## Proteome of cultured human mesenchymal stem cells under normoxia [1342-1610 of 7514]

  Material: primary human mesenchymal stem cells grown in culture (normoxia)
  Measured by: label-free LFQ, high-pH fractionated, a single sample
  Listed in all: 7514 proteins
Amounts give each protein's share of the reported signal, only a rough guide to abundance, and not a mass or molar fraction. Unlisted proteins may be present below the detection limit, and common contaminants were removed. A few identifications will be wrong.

gene_name,protein_name,amount (ppm)
PTPN23,Tyrosine-protein phosphatase non-receptor type 23,100
METAP2,Methionine aminopeptidase 2,100
NHERF2,Na(+)/H(+) exchange regulatory cofactor NHE-RF2,100
SPECC1,Cytospin-B,100
DNAJC13,DnaJ homolog subfamily C member 13,100
APEH,Acylamino-acid-releasing enzyme,100
CCAR1,Cell division cycle and apoptosis regulator protein 1,100
MRI1,Methylthioribose-1-phosphate isomerase,100
DRG1,Developmentally-regulated GTP-binding protein 1,100
CTBP1,C-terminal-binding protein 1,100
U2AF1,Splicing factor U2AF 35 kDa subunit,100
CSNK2A1/CSNK2A3,Casein kinase II subunit alpha,100
PHF5A,PHD finger-like domain-containing protein 5A,100
CS,"Citrate synthase, mitochondrial",100
SDHB,"Succinate dehydrogenase [ubiquinone] iron-sulfur subunit, mitochondrial",100
HDGFL2,Hepatoma-derived growth factor-related protein 2,100
COPS3,COP9 signalosome complex subunit 3,100
APPL1,DCC-interacting protein 13-alpha,100
ZNF638,Zinc finger protein 638,100
ZFR,Zinc finger RNA-binding protein,100
DCTD,Deoxycytidylate deaminase,100
MTREX,Exosome RNA helicase MTR4,100
GRPEL1,"GrpE protein homolog 1, mitochondrial",100
GLIPR2,Golgi-associated plant pathogenesis-related protein 1,100
DIS3,Exosome complex exonuclease RRP44,100
IPO4,Importin-4,100
NUP98,Nuclear pore complex protein Nup98-Nup96,100
HPSE,Heparanase,100
NAA50,N-alpha-acetyltransferase 50,100
SAP18,Histone deacetylase complex subunit SAP18,100
SUCLA2,"Succinate--CoA ligase [ADP-forming] subunit beta, mitochondrial",100
DNAJC10,DnaJ homolog subfamily C member 10,100
DYNLRB1,Dynein light chain roadblock-type 1,100
DNMT1,DNA (cytosine-5)-methyltransferase 1,100
PPP1CB,Serine/threonine-protein phosphatase PP1-beta catalytic subunit,100
GMFB,Glia maturation factor beta,100
NUP50,Nuclear pore complex protein Nup50,99
RAB3GAP2,Rab3 GTPase-activating protein non-catalytic subunit,99
GJA1,Gap junction alpha-1 protein,99
BLVRB,Flavin reductase (NADPH),99
NAPG,Gamma-soluble NSF attachment protein,99
TOM1,Target of Myb1 membrane trafficking protein,99
PCK2,"Phosphoenolpyruvate carboxykinase [GTP], mitochondrial",99
LCP1,Plastin-2,99
TMEM263,Transmembrane protein 263,99
AMPD2,AMP deaminase 2,99
ERLIN2,Erlin-2,98
U2SURP,U2 snRNP-associated SURP motif-containing protein,98
SRPRB,Signal recognition particle receptor subunit beta,98
NDUFS1,"NADH-ubiquinone oxidoreductase 75 kDa subunit, mitochondrial",98
NUDCD2,NudC domain-containing protein 2,98
CAP2,Adenylyl cyclase-associated protein 2,98
NTAN1,Protein N-terminal asparagine amidohydrolase,98
GSTM2,Glutathione S-transferase Mu 2,97
BUB3,Mitotic checkpoint protein BUB3,97
BSG,Basigin,97
PFKM,"ATP-dependent 6-phosphofructokinase, muscle type",97
EIF2B3,Translation initiation factor eIF2B subunit gamma,97
PC,"Pyruvate carboxylase, mitochondrial",97
KPNA1,Importin subunit alpha-5,97
TOMM70,Mitochondrial import receptor subunit TOM70,97
SPCS2,Signal peptidase complex subunit 2,97
UBA3,NEDD8-activating enzyme E1 catalytic subunit,96
PPT1,Palmitoyl-protein thioesterase 1,96
IK,Protein Red,96
TMA7,Translation machinery-associated protein 7,96
ARHGEF17,Rho guanine nucleotide exchange factor 17,96
NAA10,N-alpha-acetyltransferase 10,96
SNX9,Sorting nexin-9,96
BIN1,Myc box-dependent-interacting protein 1,96
PRRC2A,Protein PRRC2A,96
LMOD1,Leiomodin-1,96
GFPT2,Glutamine--fructose-6-phosphate aminotransferase [isomerizing] 2,95
ATP5F1C,"ATP synthase F(1) complex subunit gamma, mitochondrial",95
MTHFD1L,"Monofunctional C1-tetrahydrofolate synthase, mitochondrial",95
WNK1,Serine/threonine-protein kinase WNK1,95
SNX5,Sorting nexin-5,95
GAPVD1,GTPase-activating protein and VPS9 domain-containing protein 1,95
SUMF2,Inactive C-alpha-formylglycine-generating enzyme 2,95
AFAP1,Actin filament-associated protein 1,94
ERO1A,ERO1-like protein alpha,94
IDH3A,"Isocitrate dehydrogenase [NAD] subunit alpha, mitochondrial",94
FDPS,Farnesyl pyrophosphate synthase,94
USP10,Ubiquitin carboxyl-terminal hydrolase 10,94
UBTF,Nucleolar transcription factor 1,94
PELO,Protein pelota homolog,94
TBL1XR1,F-box-like/WD repeat-containing protein TBL1XR1,94
FEN1,Flap endonuclease 1,94
SMTN,Smoothelin,94
CPNE1,Copine-1,94
EPS15L1,Epidermal growth factor receptor substrate 15-like 1,93
PRKACA,cAMP-dependent protein kinase catalytic subunit alpha,93
ABHD14B,Putative protein-lysine deacylase ABHD14B,93
ARFGAP2,ADP-ribosylation factor GTPase-activating protein 2,93
KIF2A,Kinesin-like protein KIF2A,92
RRP12,RRP12-like protein,92
OSTF1,Osteoclast-stimulating factor 1,92
EXOSC10,Exosome complex component 10,92
AP1M1,AP-1 complex subunit mu-1,92
MAP4K5,Mitogen-activated protein kinase kinase kinase kinase 5,92
ATP5PF,"ATP synthase peripheral stalk subunit F6, mitochondrial",92
SMCHD1,Structural maintenance of chromosomes flexible hinge domain-containing protein 1,92
COPG2,Coatomer subunit gamma-2,92
SNW1,SNW domain-containing protein 1,92
ASMTL,Probable bifunctional dTTP/UTP pyrophosphatase/methyltransferase protein,92
SMARCA5,SWI/SNF-related matrix-associated actin-dependent regulator of chromatin subfamily A member 5,92
EFL1,Elongation factor-like GTPase 1,92
PRPF31,U4/U6 small nuclear ribonucleoprotein Prp31,92
ADIRF,Adipogenesis regulatory factor,92
NMT1,Glycylpeptide N-tetradecanoyltransferase 1,91
IMPA1,Inositol monophosphatase 1,91
ARHGAP17,Rho GTPase-activating protein 17,91
DDT/DDTL,D-dopachrome decarboxylase,91
EPS8,Epidermal growth factor receptor kinase substrate 8,91
AFDN,Afadin,91
OXSR1,Serine/threonine-protein kinase OSR1,91
RHOC,Rho-related GTP-binding protein RhoC,91
ACBD3,Golgi resident protein GCP60,91
RCC1,Regulator of chromosome condensation,91
C1orf198,Uncharacterized protein C1orf198,90
MYCBP2,E3 ubiquitin-protein ligase MYCBP2,90
CD99,CD99 antigen,90
PTPA,Serine/threonine-protein phosphatase 2A activator,90
ITPR3,"Inositol 1,4,5-trisphosphate-gated calcium channel ITPR3",90
RAVER1,Ribonucleoprotein PTB-binding 1,90
SYNM,Synemin,90
AP1G1,AP-1 complex subunit gamma-1,90
PRPF40A,Pre-mRNA-processing factor 40 homolog A,90
TRAP1,"Heat shock protein 75 kDa, mitochondrial",90
PRMT5,Protein arginine N-methyltransferase 5,90
RAB23,Ras-related protein Rab-23,90
RPL39/RPL39P5,Large ribosomal subunit protein eL39,90
RASA1,Ras GTPase-activating protein 1,90
PTPN14,Tyrosine-protein phosphatase non-receptor type 14,90
OSBP,Oxysterol-binding protein 1,89
PPP2R2A,Serine/threonine-protein phosphatase 2A 55 kDa regulatory subunit B alpha isoform,89
HDAC1,Histone deacetylase 1,89
CYFIP2,Cytoplasmic FMR1-interacting protein 2,89
AKAP9,A-kinase anchor protein 9,89
GFUS,GDP-L-fucose synthase,89
SH3BGRL,Adapter SH3BGRL,89
AP2A2,AP-2 complex subunit alpha-2,89
NDUFA5,NADH dehydrogenase [ubiquinone] 1 alpha subcomplex subunit 5,89
GIT2,ARF GTPase-activating protein GIT2,88
ADRM1,Proteasomal ubiquitin receptor ADRM1,88
GNAS,Guanine nucleotide-binding protein G(s) subunit alpha isoforms short,88
EHBP1L1,EH domain-binding protein 1-like protein 1,88
ZW10,Centromere/kinetochore protein zw10 homolog,88
MRTO4,mRNA turnover protein 4 homolog,88
CNOT1,CCR4-NOT transcription complex subunit 1,88
DCTN3,Dynactin subunit 3,88
SPECC1L,Cytospin-A,87
VPS26A,Vacuolar protein sorting-associated protein 26A,87
OGA,Protein O-GlcNAcase,87
CD2AP,CD2-associated protein,87
H2AZ1/H2AZ2,Histone H2A.Z,87
TBC1D4,TBC1 domain family member 4,87
RIC8A,Chaperone Ric-8A,87
AP3M1,AP-3 complex subunit mu-1,87
TOR1AIP1,Torsin-1A-interacting protein 1,87
RHOG,Rho-related GTP-binding protein RhoG,87
GATD3,"Glutamine amidotransferase-like class 1 domain-containing protein 3, mitochondrial",87
NDUFS3,"NADH dehydrogenase [ubiquinone] iron-sulfur protein 3, mitochondrial",87
VTA1,Vacuolar protein sorting-associated protein VTA1 homolog,86
PSMB4,Proteasome subunit beta type-4,86
ERC1,ELKS/Rab6-interacting/CAST family member 1,86
NSDHL,"Sterol-4-alpha-carboxylate 3-dehydrogenase, decarboxylating",86
DPP9,Dipeptidyl peptidase 9,86
PPP4R1,Serine/threonine-protein phosphatase 4 regulatory subunit 1,86
SF3B5,Splicing factor 3B subunit 5,86
ZPR1,Zinc finger protein ZPR1,86
SLC16A1,Monocarboxylate transporter 1,86
ZC3H15,Zinc finger CCCH domain-containing protein 15,85
APOL2,Apolipoprotein L2,85
GCLM,Glutamate--cysteine ligase regulatory subunit,85
PDHA1,"Pyruvate dehydrogenase E1 component subunit alpha, somatic form, mitochondrial",85
LRRFIP2,Leucine-rich repeat flightless-interacting protein 2,85
FHOD1,FH1/FH2 domain-containing protein 1,85
PTPN1,Tyrosine-protein phosphatase non-receptor type 1,85
ANKFY1,Rabankyrin-5,85
NPC2,NPC intracellular cholesterol transporter 2,84
PSMD8,26S proteasome non-ATPase regulatory subunit 8,84
GORASP2,Golgi reassembly-stacking protein 2,84
ATP2B1,Plasma membrane calcium-transporting ATPase 1,84
HAGH,"Hydroxyacylglutathione hydrolase, mitochondrial",84
PLCB3,"1-phosphatidylinositol 4,5-bisphosphate phosphodiesterase beta-3",84
PSMD14,26S proteasome non-ATPase regulatory subunit 14,84
SMS,Spermine synthase,84
PMM2,Phosphomannomutase 2,84
CPSF6,Cleavage and polyadenylation specificity factor subunit 6,84
DTYMK,Thymidylate kinase,83
PPM1F,Protein phosphatase 1F,83
RIN1,Ras and Rab interactor 1,83
WDR5,WD repeat-containing protein 5,83
ACO1,Cytoplasmic aconitate hydratase,83
LRRC40,Leucine-rich repeat-containing protein 40,83
SRSF4,Serine/arginine-rich splicing factor 4,83
EIF3K,Eukaryotic translation initiation factor 3 subunit K,83
TP53I11,Tumor protein p53-inducible protein 11,83
BAG6,Large proline-rich protein BAG6,83
GAA,Lysosomal alpha-glucosidase,83
RTCA,RNA 3'-terminal phosphate cyclase,83
ACTL6A,Actin-like protein 6A,82
SNRNP40,U5 small nuclear ribonucleoprotein 40 kDa protein,82
CUL1,Cullin-1,82
TMF1,TATA element modulatory factor,82
GRIPAP1,GRIP1-associated protein 1,82
GPX4,Phospholipid hydroperoxide glutathione peroxidase GPX4,81
DOCK7,Dedicator of cytokinesis protein 7,81
MSH6,DNA mismatch repair protein Msh6,81
SLAIN2,SLAIN motif-containing protein 2,81
MINPP1,Multiple inositol polyphosphate phosphatase 1,81
LYPLA1,Acyl-protein thioesterase 1,81
OAT,"Ornithine aminotransferase, mitochondrial",81
SQOR,"Sulfide:quinone oxidoreductase, mitochondrial",81
MTAP,S-methyl-5'-thioadenosine phosphorylase,81
SORBS3,Vinexin,80
MRE11,Double-strand break repair protein MRE11,80
FAM98B,Protein FAM98B,80
GTF2F2,General transcription factor IIF subunit 2,80
ATP6V1H,V-type proton ATPase subunit H,80
PIP4K2A,Phosphatidylinositol 5-phosphate 4-kinase type-2 alpha,80
ARF4,ADP-ribosylation factor 4,80
FKBP5,Peptidyl-prolyl cis-trans isomerase FKBP5,80
ZNF326,DBIRD complex subunit ZNF326,80
CSK,Tyrosine-protein kinase CSK,80
OCIAD1,OCIA domain-containing protein 1,79
RAB11FIP5,Rab11 family-interacting protein 5,79
THBS2,Thrombospondin-2,79
ATP5F1E/ATP5F1EP2,"ATP synthase F(1) complex subunit epsilon, mitochondrial",79
ACY1,Aminoacylase-1,79
COX5A,"Cytochrome c oxidase subunit 5A, mitochondrial",79
TIMM13,Mitochondrial import inner membrane translocase subunit Tim13,79
NPTN,Neuroplastin,79
MIA3,Transport and Golgi organization protein 1 homolog,79
GIGYF2,GRB10-interacting GYF protein 2,79
PFDN5,Prefoldin subunit 5,79
SCAMP3,Secretory carrier-associated membrane protein 3,79
TECR,Very-long-chain enoyl-CoA reductase,79
CARM1,Histone-arginine methyltransferase CARM1,78
LYAR,Cell growth-regulating nucleolar protein,78
EPHA2,Ephrin type-A receptor 2,78
EIF4E,Eukaryotic translation initiation factor 4E,78
COPS5,COP9 signalosome complex subunit 5,78
DDX23,Probable ATP-dependent RNA helicase DDX23,78
NBAS,NBAS subunit of NRZ tethering complex,78
GTF2F1,General transcription factor IIF subunit 1,78
EDC3,Enhancer of mRNA-decapping protein 3,78
TRIT1,tRNA dimethylallyltransferase,78
KIF3B,Kinesin-like protein KIF3B,77
CHMP4A,Charged multivesicular body protein 4a,77
CUL2,Cullin-2,77
SKIC3,Superkiller complex protein 3,77
NHERF1,Na(+)/H(+) exchange regulatory cofactor NHE-RF1,77
TTF1,Transcription termination factor 1,77
PRKAA1,5'-AMP-activated protein kinase catalytic subunit alpha-1,77
TAOK3,Serine/threonine-protein kinase TAO3,77
SH3BP4,SH3 domain-binding protein 4,77
CRTAP,Cartilage-associated protein,77
HNRNPH2,Heterogeneous nuclear ribonucleoprotein H2,77
CAV1,Caveolin-1,77
TTC3,E3 ubiquitin-protein ligase TTC3,77
SNRPC,U1 small nuclear ribonucleoprotein C,77
GALNT2,Polypeptide N-acetylgalactosaminyltransferase 2,77
GGCT,Gamma-glutamylcyclotransferase,77
MYO1F,Unconventional myosin-If,77
VPS4B,Vacuolar protein sorting-associated protein 4B,77
MPST,3-mercaptopyruvate sulfurtransferase,77
AK3,"GTP:AMP phosphotransferase AK3, mitochondrial",77